## ROHU_024301 – Annexin in Labeo rohita [A0A498MM94]

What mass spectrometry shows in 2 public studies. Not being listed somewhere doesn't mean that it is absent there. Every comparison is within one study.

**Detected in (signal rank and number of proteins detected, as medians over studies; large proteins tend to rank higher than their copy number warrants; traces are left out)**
- kidney (Labeo rohita with Edwardsiella tarda): rank 110 of 660 (1 study)
- kidney: rank 210 of 820 (1 study)
- intestine: rank 520 of 2000 (1 study)